## Saccharomyces cerevisiae Chitin synthase 3 (CHS3)

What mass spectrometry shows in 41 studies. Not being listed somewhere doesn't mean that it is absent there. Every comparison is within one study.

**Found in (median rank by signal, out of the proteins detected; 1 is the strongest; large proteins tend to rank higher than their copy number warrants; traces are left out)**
cultured cells: rank 1800 of 3800 (29 studies, middle half 1500 to 2200)

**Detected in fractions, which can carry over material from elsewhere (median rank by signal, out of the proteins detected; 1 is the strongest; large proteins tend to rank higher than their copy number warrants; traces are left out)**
cultured cells, carbonate-washed membranes: rank 130 of 2900 (1 study)
cultured cells, ER membranes, Elo3 immunoisolation: rank 200 of 2100 (1 study)
cultured cells, crude membranes: rank 420 of 3500 (1 study)
cultured cells, ER membranes, Rtn1 immunoisolation: rank 310 of 1600 (1 study)
cultured cells, nucleus: rank 540 of 3400 (1 study)
cultured cells, vacuolar membrane: rank 510 of 2600 (1 study)
cultured cells, chromatin: rank 670 of 4300 (2 studies, 640 to 690)
cultured cells, insoluble fraction: rank 670 of 3300 (1 study)
cultured cells, 12,000 g pellet: rank 820 of 3600 (1 study)
cultured cells, 24,000 g pellet: rank 860 of 3400 (1 study)
cultured cells, 6,000 g pellet: rank 1200 of 4000 (1 study)

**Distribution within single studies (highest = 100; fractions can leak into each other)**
fractions of cultured cells: ER membranes, Rtn1 immunoisolation 100, carbonate-washed membranes 89, crude membranes 40, whole 13
fractions of cultured cells: 12,000 g pellet 100, 24,000 g pellet 82, 6,000 g pellet 78, 1,000 g pellet 64, down to 78,000 g pellet 11

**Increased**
30 min recovery vs YPE growth, wild type, in Saccharomyces cerevisiae cells: 1.9x (n=3)
2 h recovery vs YPE growth, wild type, in Saccharomyces cerevisiae cells: 2.5x (n=3)
antimycin A vs no antimycin A, 20 h glucose starvation, in haploid Saccharomyces cerevisiae cells grown in SCD medium: 1.6x (n=4)

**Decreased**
2 h glycerol at 37°C vs glucose, wild type, in Saccharomyces cerevisiae BY4741 cells: 2.4x (n=4)
desiccated and rehydrated soluble fraction vs total lysate, in clarified lysate of Saccharomyces cerevisiae BY4742 cells from log-phase culture: 2.1x (n=3)
ethanol vs glucose as carbon source, wild type, in Saccharomyces cerevisiae cells: 2.3x (n=4)
glucose starvation in SC medium for 20 h vs exponential growth in glucose medium, in haploid Saccharomyces cerevisiae cells grown in SCD medium: 1.6x (n=4)
prior heat shock vs no heat shock, 1 h glucose starvation, in haploid Saccharomyces cerevisiae cells grown in SCD medium: 1.8x (n=4)
prior heat shock vs no heat shock, 20 h glucose starvation, in haploid Saccharomyces cerevisiae cells grown in SCD medium: 2.9x (n=4)

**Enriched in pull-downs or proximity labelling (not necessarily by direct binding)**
His-Hsc82 pull-down vs untagged strain pull-down, in cobalt-affinity pull-downs from UV-irradiated Saccharomyces cerevisiae W303 cells: 2.3x (n=3)
ALFA-tagged Lcb1 lacking transmembrane helix 1 pull-down vs untagged control pull-down, in anti-ALFA pull-downs from Saccharomyces cerevisiae cells: 2.2x (n=3)

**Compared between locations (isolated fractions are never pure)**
Elo3-isolated ER membranes vs whole cell lysate, in Saccharomyces cerevisiae cells expressing Elo3 bait grown in SCD complete medium: 16x higher (n=3)
Rtn1-isolated ER membranes vs whole cell lysate, in Saccharomyces cerevisiae cells expressing Rtn1 bait grown in SCD complete medium: 15x higher (n=3)

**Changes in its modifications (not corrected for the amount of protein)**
S1162 phosphorylation (P29465): nitrogen starvation vs exponential growth, wild type, in Saccharomyces cerevisiae wild-type cells grown in synthetic dextrose complete medium: 1.6x lower (n=6)
S22 phosphorylation (P29465): nitrogen starvation vs exponential growth, wild type, in Saccharomyces cerevisiae wild-type cells grown in synthetic dextrose complete medium: 2.1x lower (n=6)
S26 phosphorylation (P29465): starvation vs exponential growth, in Saccharomyces cerevisiae BY4741 cells: quantified only in Exponential (n=2)
S40 phosphorylation (P29465): nocodazole mitotic arrest (90 min) vs early S-phase (30 min) after release from G1, in W303 Saccharomyces cerevisiae cells synchronized in G1 with alpha factor and released: 1.5x lower (n=3)
S40 phosphorylation (P29465): nitrogen starvation vs exponential growth, wild type, in Saccharomyces cerevisiae wild-type cells grown in synthetic dextrose complete medium: 1.6x lower (n=6)
S40 phosphorylation (P29465): starvation vs exponential growth, in Saccharomyces cerevisiae BY4741 cells: 26x lower (n=2)
S537 phosphorylation (P29465): starvation vs exponential growth, in Saccharomyces cerevisiae BY4741 cells: 4.8x lower (n=2)
S596 phosphorylation (P29465): nitrogen starvation vs exponential growth, wild type, in Saccharomyces cerevisiae wild-type cells grown in synthetic dextrose complete medium: 1.6x lower (n=6)
S600 phosphorylation (P29465): rapamycin for 1 h vs untreated, in npr1 deletion cells, in Saccharomyces cerevisiae cells grown in synthetic dextrose complete medium: 1.6x lower (n=3)
S600 phosphorylation (P29465): starvation vs exponential growth, in Saccharomyces cerevisiae BY4741 cells: quantified only in Exponential (n=2)
S607 phosphorylation (P29465): nitrogen starvation vs exponential growth, wild type, in Saccharomyces cerevisiae wild-type cells grown in synthetic dextrose complete medium: 1.6x higher (n=6)
T538 phosphorylation (P29465): PKA inhibitor vs untreated, in exponential growth, in Saccharomyces cerevisiae cells grown in SD medium: 5.3x lower (n=3)
T538 phosphorylation (P29465): heat shock vs exponential growth, both untreated, in Saccharomyces cerevisiae cells grown in SD medium: 4.5x lower (n=3)
T538 phosphorylation (P29465): starvation vs exponential growth, in Saccharomyces cerevisiae BY4741 cells: quantified only in Exponential (n=2)